# 30S ribosomal protein S1 (ZMO1798), Zymomonas mobilis

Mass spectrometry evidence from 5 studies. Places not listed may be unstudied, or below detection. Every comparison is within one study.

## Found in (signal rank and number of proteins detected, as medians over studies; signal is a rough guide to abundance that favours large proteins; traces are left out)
  cultured cells; rank 14 of 1500 (5 studies, 11 to 19)

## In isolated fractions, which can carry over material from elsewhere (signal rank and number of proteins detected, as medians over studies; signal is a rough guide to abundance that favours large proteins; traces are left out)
  cultured cells, culture medium; rank 37 of 1200 (1 study)

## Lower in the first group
  cellobiose-adapted growth vs glucose growth [cell pellets of Zymomonas mobilis ZM4 expressing Caulobacter crescentus glycosyl hydrolase GH3]: 1.8× (n=3)
  cellobiose-adapted growth vs glucose growth [extracellular fraction (culture supernatant) of Zymomonas mobilis ZM4 expressing Caulobacter crescentus glycosyl hydrolase GH3]: 1.6× (n=3)
  6 h vs first sample during ammonium-limited shift to N2 fixation [anaerobic minimal-medium cultures of Zymomonas mobilis ZM4 grown on glucose]: 1.5× (n=3)
  0.8 M ethanol vs untreated minimal medium [Zymomonas mobilis ZM4 cultures grown anaerobically]: 1.5× (n=3)